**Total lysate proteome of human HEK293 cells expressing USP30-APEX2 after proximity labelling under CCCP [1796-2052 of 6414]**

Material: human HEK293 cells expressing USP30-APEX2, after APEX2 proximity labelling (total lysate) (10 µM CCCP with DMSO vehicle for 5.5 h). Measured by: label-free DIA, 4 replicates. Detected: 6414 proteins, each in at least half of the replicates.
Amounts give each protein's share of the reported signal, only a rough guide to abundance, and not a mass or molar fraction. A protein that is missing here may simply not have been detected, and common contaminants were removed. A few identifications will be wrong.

1796. NIP7 (60S ribosome subunit biogenesis protein NIP7 homolog) [74 ppm]
1797. POLR2H (DNA-directed RNA polymerases I, II, and III subunit RPABC3) [74 ppm]
1798. PFDN4 (Prefoldin subunit 4) [74 ppm]
1799. TMEM256 (Transmembrane protein 256) [74 ppm]
1800. SRC (Proto-oncogene tyrosine-protein kinase Src) [74 ppm]
1801. EXOC4 (Exocyst complex component 4) [74 ppm]
1802. COPS5 (COP9 signalosome complex subunit 5) [74 ppm]
1803. EIF2A (Eukaryotic translation initiation factor 2A) [74 ppm]
1804. DDX54 (ATP-dependent RNA helicase DDX54) [73 ppm]
1805. UCHL3 (Ubiquitin carboxyl-terminal hydrolase isozyme L3) [73 ppm]
1806. IMPA1 (Inositol monophosphatase 1) [73 ppm]
1807. MRPS26 (Small ribosomal subunit protein mS26) [73 ppm]
1808. KTN1 (Kinectin) [73 ppm]
1809. SAMHD1 (Deoxynucleoside triphosphate triphosphohydrolase SAMHD1) [73 ppm]
1810. CNP (2',3'-cyclic-nucleotide 3'-phosphodiesterase) [73 ppm]
1811. RRP1 (Ribosomal RNA processing protein 1 homolog A) [73 ppm]
1812. MRPS31 (Small ribosomal subunit protein mS31) [73 ppm]
1813. BTAF1 (TATA-binding protein-associated factor 172) [73 ppm]
1814. EHD4 (EH domain-containing protein 4) [73 ppm]
1815. MACROH2A2 (Core histone macro-H2A.2) [73 ppm]
1816. CNOT1 (CCR4-NOT transcription complex subunit 1) [73 ppm]
1817. HCCS (Holocytochrome c-type synthase) [73 ppm]
1818. THOC7 (THO complex subunit 7) [73 ppm]
1819. CFAP298 (Cilia- and flagella-associated protein 298) [73 ppm]
1820. DCTN3 (Dynactin subunit 3) [73 ppm]
1821. STX12 (Syntaxin-12) [72 ppm]
1822. CDH2 (Cadherin-2) [72 ppm]
1823. PPME1 (Protein phosphatase methylesterase 1) [72 ppm]
1824. BANF1 (Barrier-to-autointegration factor) [72 ppm]
1825. NADK2 (NAD kinase 2, mitochondrial) [72 ppm]
1826. DPCD (Protein DPCD) [72 ppm]
1827. ILVBL (2-hydroxyacyl-CoA lyase 2) [72 ppm]
1828. EXD2 (Exonuclease 3'-5' domain-containing protein 2) [72 ppm]
1829. LYAR (Cell growth-regulating nucleolar protein) [72 ppm]
1830. PRIM2 (DNA primase large subunit) [72 ppm]
1831. NDUFB3 (NADH dehydrogenase [ubiquinone] 1 beta subcomplex subunit 3) [72 ppm]
1832. RABL6 (Rab-like protein 6) [72 ppm]
1833. RER1 (Protein RER1) [72 ppm]
1834. CTNNB1 (Catenin beta-1) [72 ppm]
1835. TRNT1 (CCA tRNA nucleotidyltransferase 1, mitochondrial) [72 ppm]
1836. CDCA5 (Sororin) [72 ppm]
1837. SMNDC1 (Survival of motor neuron-related-splicing factor 30) [72 ppm]
1838. STAG2 (Cohesin subunit SA-2) [72 ppm]
1839. DDB2 (DNA damage-binding protein 2) [71 ppm]
1840. STK26 (Serine/threonine-protein kinase 26) [71 ppm]
1841. PRIM1 (DNA primase small subunit) [71 ppm]
1842. KLC1 (Kinesin light chain 1) [71 ppm]
1843. IMPDH1 (Inosine-5'-monophosphate dehydrogenase 1) [71 ppm]
1844. XRCC1 (DNA repair protein XRCC1) [71 ppm]
1845. PTK7 (Inactive tyrosine-protein kinase 7) [71 ppm]
1846. LUC7L (Putative RNA-binding protein Luc7-like 1) [71 ppm]
1847. IKBIP (Inhibitor of nuclear factor kappa-B kinase-interacting protein) [71 ppm]
1848. ZFYVE16 (Zinc finger FYVE domain-containing protein 16) [71 ppm]
1849. GEMIN5 (Gem-associated protein 5) [71 ppm]
1850. AP2A1 (AP-2 complex subunit alpha-1) [71 ppm]
1851. TMX2 (Thioredoxin-related transmembrane protein 2) [71 ppm]
1852. RRP15 (RRP15-like protein) [71 ppm]
1853. BPNT1 (3'(2'),5'-bisphosphate nucleotidase 1) [71 ppm]
1854. UBTF (Nucleolar transcription factor 1) [71 ppm]
1855. HEXA (Beta-hexosaminidase subunit alpha) [71 ppm]
1856. SYMPK (Symplekin) [71 ppm]
1857. POLA2 (DNA polymerase alpha subunit B) [71 ppm]
1858. ERGIC3 (Endoplasmic reticulum-Golgi intermediate compartment protein 3) [71 ppm]
1859. PRKCI (Protein kinase C iota type) [71 ppm]
1860. MAP1LC3B2/MAP1LC3B (Microtubule-associated protein 1 light chain 3 beta 2) [71 ppm]
1861. HMGA2 (High mobility group protein HMGI-C) [70 ppm]
1862. HMGN5 (High mobility group nucleosome-binding domain-containing protein 5) [70 ppm]
1863. TMX3 (Protein disulfide-isomerase TMX3) [70 ppm]
1864. NDUFA11 (NADH dehydrogenase [ubiquinone] 1 alpha subcomplex subunit 11) [70 ppm]
1865. FLAD1 (FAD synthase) [70 ppm]
1866. ACTR1B (Beta-centractin) [70 ppm]
1867. VAMP3 (Vesicle-associated membrane protein 3) [70 ppm]
1868. CHMP2B (Charged multivesicular body protein 2b) [70 ppm]
1869. CYC1 (Cytochrome c1, heme protein, mitochondrial) [70 ppm]
1870. TP53 (Cellular tumor antigen p53) [70 ppm]
1871. RECQL5 (ATP-dependent DNA helicase Q5) [70 ppm]
1872. MRPL53 (Large ribosomal subunit protein mL53) [70 ppm]
1873. SAMM50 (Sorting and assembly machinery component 50 homolog) [70 ppm]
1874. TBL3 (Transducin beta-like protein 3) [70 ppm]
1875. CCDC12 (Coiled-coil domain-containing protein 12) [70 ppm]
1876. REXO2 (Oligoribonuclease, mitochondrial) [70 ppm]
1877. EIF2AK2 (Interferon-induced, double-stranded RNA-activated protein kinase) [70 ppm]
1878. GSK3B (Glycogen synthase kinase-3 beta) [70 ppm]
1879. RBBP9 (Serine hydrolase RBBP9) [70 ppm]
1880. PPP1R7 (Protein phosphatase 1 regulatory subunit 7) [70 ppm]
1881. RPE (Ribulose-phosphate 3-epimerase) [69 ppm]
1882. CENPV (Centromere protein V) [69 ppm]
1883. CTNNBL1 (Beta-catenin-like protein 1) [69 ppm]
1884. COX7C (Cytochrome c oxidase subunit 7C, mitochondrial) [69 ppm]
1885. RNMT (mRNA cap guanine-N(7) methyltransferase) [69 ppm]
1886. BCAT1 (Branched-chain-amino-acid aminotransferase, cytosolic) [69 ppm]
1887. NUP88 (Nuclear pore complex protein Nup88) [69 ppm]
1888. LNPK (Endoplasmic reticulum junction formation protein lunapark) [69 ppm]
1889. NPC2 (NPC intracellular cholesterol transporter 2) [69 ppm]
1890. DUS2 (tRNA-dihydrouridine(20) synthase [NAD(P)+]-like) [69 ppm]
1891. TST (Thiosulfate sulfurtransferase) [69 ppm]
1892. PPP2R5D (Serine/threonine-protein phosphatase 2A 56 kDa regulatory subunit delta isoform) [69 ppm]
1893. H1-5 (Histone H1.5) [69 ppm]
1894. TELO2 (Telomere length regulation protein TEL2 homolog) [69 ppm]
1895. PPP6C (Serine/threonine-protein phosphatase 6 catalytic subunit) [69 ppm]
1896. ECHDC1 (Ethylmalonyl-CoA decarboxylase) [69 ppm]
1897. ATP6V0A1 (V-type proton ATPase 116 kDa subunit a 1) [69 ppm]
1898. BCAS2 (Pre-mRNA-splicing factor SPF27) [69 ppm]
1899. CHERP (Calcium homeostasis endoplasmic reticulum protein) [69 ppm]
1900. FAM91A1 (Protein FAM91A1) [69 ppm]
1901. NFATC3 (Nuclear factor of activated T-cells, cytoplasmic 3) [69 ppm]
1902. MRPL10 (Large ribosomal subunit protein uL10m) [69 ppm]
1903. CUTC (Copper homeostasis protein cutC homolog) [68 ppm]
1904. MRPL22 (Large ribosomal subunit protein uL22m) [68 ppm]
1905. PTRH2 (Peptidyl-tRNA hydrolase 2, mitochondrial) [68 ppm]
1906. QTRT1 (Queuine tRNA-ribosyltransferase catalytic subunit 1) [68 ppm]
1907. CADM1 (Cell adhesion molecule 1) [68 ppm]
1908. SNX6 (Sorting nexin-6) [68 ppm]
1909. MCMBP (Mini-chromosome maintenance complex-binding protein) [68 ppm]
1910. RELA (Transcription factor p65) [68 ppm]
1911. ATAD3B (ATPase family AAA domain-containing protein 3B) [68 ppm]
1912. PAFAH1B1 (Platelet-activating factor acetylhydrolase IB subunit beta) [68 ppm]
1913. HDDC2 (5'-deoxynucleotidase HDDC2) [68 ppm]
1914. MTARC1 (Mitochondrial amidoxime-reducing component 1) [68 ppm]
1915. LLPH (Protein LLP homolog) [68 ppm]
1916. THOC6 (THO complex subunit 6) [68 ppm]
1917. MCCC2 (Methylcrotonoyl-CoA carboxylase beta chain, mitochondrial) [68 ppm]
1918. NUDT11 (Diphosphoinositol polyphosphate phosphohydrolase 3-beta) [68 ppm]
1919. PRPF3 (U4/U6 small nuclear ribonucleoprotein Prp3) [68 ppm]
1920. MRPS16 (Small ribosomal subunit protein bS16m) [68 ppm]
1921. IGBP1 (Immunoglobulin-binding protein 1) [68 ppm]
1922. EIF4E2 (Eukaryotic translation initiation factor 4E type 2) [68 ppm]
1923. EXOSC3 (Exosome complex component RRP40) [68 ppm]
1924. MRPL24 (Large ribosomal subunit protein uL24m) [68 ppm]
1925. PLOD1 (Procollagen-lysine,2-oxoglutarate 5-dioxygenase 1) [68 ppm]
1926. NDUFAF4 (NADH dehydrogenase [ubiquinone] 1 alpha subcomplex assembly factor 4) [68 ppm]
1927. UNC119B (Protein unc-119 homolog B) [67 ppm]
1928. PRCP (Lysosomal Pro-X carboxypeptidase) [67 ppm]
1929. SMAD2 (Mothers against decapentaplegic homolog 2) [67 ppm]
1930. ZCCHC3 (Zinc finger CCHC domain-containing protein 3) [67 ppm]
1931. ENO2 (Gamma-enolase) [67 ppm]
1932. CELF2 (CUGBP Elav-like family member 2) [67 ppm]
1933. MEAF6 (Chromatin modification-related protein MEAF6) [67 ppm]
1934. POLE3 (DNA polymerase epsilon subunit 3) [67 ppm]
1935. NAA20 (N-alpha-acetyltransferase 20) [67 ppm]
1936. ADPRS (ADP-ribosylhydrolase ARH3) [67 ppm]
1937. ARPP19 (cAMP-regulated phosphoprotein 19) [67 ppm]
1938. CTSC (Dipeptidyl peptidase 1) [67 ppm]
1939. CDK2 (Cyclin-dependent kinase 2) [67 ppm]
1940. KRR1 (KRR1 small subunit processome component homolog) [67 ppm]
1941. RPF2 (Ribosome production factor 2 homolog) [67 ppm]
1942. P4HA1 (Prolyl 4-hydroxylase subunit alpha-1) [67 ppm]
1943. AHCYL1 (S-adenosylhomocysteine hydrolase-like protein 1) [67 ppm]
1944. NHLRC2 (NHL repeat-containing protein 2) [67 ppm]
1945. EIF2B4 (Translation initiation factor eIF2B subunit delta) [67 ppm]
1946. KMT2C (Histone-lysine N-methyltransferase 2C) [67 ppm]
1947. MRPS2 (Small ribosomal subunit protein uS2m) [67 ppm]
1948. CCDC137 (Coiled-coil domain-containing protein 137) [67 ppm]
1949. FOXK1 (Forkhead box protein K1) [67 ppm]
1950. ARL2BP (ADP-ribosylation factor-like protein 2-binding protein) [67 ppm]
1951. NCAPH (Condensin complex subunit 2) [67 ppm]
1952. MRPL55 (Large ribosomal subunit protein mL55) [66 ppm]
1953. PYGL (Glycogen phosphorylase, liver form) [66 ppm]
1954. IRGQ (Immunity-related GTPase family Q protein) [66 ppm]
1955. C11orf98 (Uncharacterized protein C11orf98) [66 ppm]
1956. THUMPD1 (THUMP domain-containing protein 1) [66 ppm]
1957. SNAP29 (Synaptosomal-associated protein 29) [66 ppm]
1958. SNX27 (Sorting nexin-27) [66 ppm]
1959. EIF2B3 (Translation initiation factor eIF2B subunit gamma) [66 ppm]
1960. FAM3C (Protein FAM3C) [66 ppm]
1961. MT-ND1 (NADH-ubiquinone oxidoreductase chain 1) [66 ppm]
1962. MEN1 (Menin) [66 ppm]
1963. GEMIN4 (Gem-associated protein 4) [66 ppm]
1964. NTMT1 (N-terminal Xaa-Pro-Lys N-methyltransferase 1) [66 ppm]
1965. SREK1 (Splicing regulatory glutamine/lysine-rich protein 1) [66 ppm]
1966. CBR3 (Carbonyl reductase [NADPH] 3) [66 ppm]
1967. IRF2BP2 (Interferon regulatory factor 2-binding protein 2) [66 ppm]
1968. YES1 (Tyrosine-protein kinase Yes) [66 ppm]
1969. PSME3IP1 (PSME3-interacting protein) [66 ppm]
1970. RAVER1 (Ribonucleoprotein PTB-binding 1) [66 ppm]
1971. CTSB (Cathepsin B) [66 ppm]
1972. MOCS3 (Adenylyltransferase and sulfurtransferase MOCS3) [66 ppm]
1973. RNASEH2A (Ribonuclease H2 subunit A) [66 ppm]
1974. HEBP1 (Heme-binding protein 1) [66 ppm]
1975. DHX16 (Pre-mRNA-splicing factor ATP-dependent RNA helicase DHX16) [66 ppm]
1976. RABL3 (Rab-like protein 3) [66 ppm]
1977. PREB (Guanine nucleotide-exchange factor SEC12) [66 ppm]
1978. GLUL (Glutamine synthetase) [65 ppm]
1979. UQCRB (Cytochrome b-c1 complex subunit 7) [65 ppm]
1980. CDC34 (Ubiquitin-conjugating enzyme E2 R1) [65 ppm]
1981. LARP4 (La-related protein 4) [65 ppm]
1982. AGL (Glycogen debranching enzyme) [65 ppm]
1983. MVD (Diphosphomevalonate decarboxylase) [65 ppm]
1984. RTL8C (Retrotransposon Gag-like protein 8C) [65 ppm]
1985. CHMP1B (Charged multivesicular body protein 1b) [65 ppm]
1986. MRPL58 (Large ribosomal subunit protein mL62) [65 ppm]
1987. LAGE3 (EKC/KEOPS complex subunit LAGE3) [65 ppm]
1988. EXOC7 (Exocyst complex component 7) [65 ppm]
1989. POLR2D (DNA-directed RNA polymerase II subunit RPB4) [65 ppm]
1990. NOMO1 (BOS complex subunit NOMO1) [65 ppm]
1991. DNPEP (Aspartyl aminopeptidase) [65 ppm]
1992. MRPS18B (Small ribosomal subunit protein mS40) [65 ppm]
1993. CTNND1 (Catenin delta-1) [65 ppm]
1994. SEH1L (Nucleoporin SEH1) [65 ppm]
1995. BCAT2 (Branched-chain-amino-acid aminotransferase, mitochondrial) [65 ppm]
1996. HIBADH (3-hydroxyisobutyrate dehydrogenase, mitochondrial) [65 ppm]
1997. MPHOSPH10 (U3 small nucleolar ribonucleoprotein protein MPP10) [65 ppm]
1998. ATOX1 (Copper transport protein ATOX1) [65 ppm]
1999. COLGALT1 (Procollagen galactosyltransferase 1) [65 ppm]
2000. NUP54 (Nucleoporin p54) [65 ppm]
2001. ASCC2 (Activating signal cointegrator 1 complex subunit 2) [65 ppm]
2002. ESYT2 (Extended synaptotagmin-2) [64 ppm]
2003. EIF2B2 (Translation initiation factor eIF2B subunit beta) [64 ppm]
2004. TUBB3 (Tubulin beta-3 chain) [64 ppm]
2005. QNG1 (Queuosine 5'-phosphate N-glycosylase/hydrolase) [64 ppm]
2006. RAE1 (mRNA export factor RAE1) [64 ppm]
2007. MRPS18A (Large ribosomal subunit protein mL66) [64 ppm]
2008. UGGT1 (UDP-glucose:glycoprotein glucosyltransferase 1) [64 ppm]
2009. RAB34 (Ras-related protein Rab-34) [64 ppm]
2010. KDM3B (Lysine-specific demethylase 3B) [64 ppm]
2011. GCA (Grancalcin) [64 ppm]
2012. PFKFB3 (6-phosphofructo-2-kinase/fructose-2,6-bisphosphatase 3) [64 ppm]
2013. SUPT5H (Transcription elongation factor SPT5) [64 ppm]
2014. PRP4K (Serine/threonine-protein kinase PRP4 homolog) [64 ppm]
2015. CSNK1A1 (Casein kinase I isoform alpha) [64 ppm]
2016. PAPSS2 (Bifunctional 3'-phosphoadenosine 5'-phosphosulfate synthase 2) [64 ppm]
2017. NUP153 (Nuclear pore complex protein Nup153) [63 ppm]
2018. FAM162A (Protein FAM162A) [63 ppm]
2019. RRBP1 (Ribosome-binding protein 1) [63 ppm]
2020. HDHD5 (Haloacid dehalogenase-like hydrolase domain-containing 5) [63 ppm]
2021. RNASEH2C (Ribonuclease H2 subunit C) [63 ppm]
2022. MYO6 (Unconventional myosin-VI) [63 ppm]
2023. MRPS6 (Small ribosomal subunit protein bS6m) [63 ppm]
2024. THYN1 (Thymocyte nuclear protein 1) [63 ppm]
2025. USP10 (Ubiquitin carboxyl-terminal hydrolase 10) [63 ppm]
2026. CETN2 (Centrin-2) [63 ppm]
2027. LRRC40 (Leucine-rich repeat-containing protein 40) [63 ppm]
2028. ATP13A1 (Endoplasmic reticulum transmembrane helix translocase) [63 ppm]
2029. EIF4G3 (Eukaryotic translation initiation factor 4 gamma 3) [63 ppm]
2030. ZNRD2 (Protein ZNRD2) [63 ppm]
2031. GNL1 (Guanine nucleotide-binding protein-like 1) [63 ppm]
2032. IPO8 (Importin-8) [63 ppm]
2033. TBRG4 (FAST kinase domain-containing protein 4) [63 ppm]
2034. ATP2B1 (Plasma membrane calcium-transporting ATPase 1) [63 ppm]
2035. MPHOSPH8 (M-phase phosphoprotein 8) [63 ppm]
2036. UHRF1 (E3 ubiquitin-protein ligase UHRF1) [63 ppm]
2037. GNS (N-acetylglucosamine-6-sulfatase) [63 ppm]
2038. ACYP1 (Acylphosphatase-1) [63 ppm]
2039. CCDC86 (Coiled-coil domain-containing protein 86) [63 ppm]
2040. PEX14 (Peroxisomal membrane protein PEX14) [63 ppm]
2041. EEA1 (Early endosome antigen 1) [63 ppm]
2042. UBR4 (E3 ubiquitin-protein ligase UBR4) [63 ppm]
2043. HSDL1 (Inactive hydroxysteroid dehydrogenase-like protein 1) [63 ppm]
2044. PYM1 (Partner of Y14 and mago) [63 ppm]
2045. SENP3 (Sentrin-specific protease 3) [63 ppm]
2046. C1D (Nuclear nucleic acid-binding protein C1D) [62 ppm]
2047. KIF1A (Kinesin-like protein KIF1A) [62 ppm]
2048. URGCP (Up-regulator of cell proliferation) [62 ppm]
2049. SEC23A (Protein transport protein Sec23A) [62 ppm]
2050. IMP4 (U3 small nucleolar ribonucleoprotein protein IMP4) [62 ppm]
2051. SHTN1 (Shootin-1) [62 ppm]
2052. TPD52 (Tumor protein D52) [62 ppm]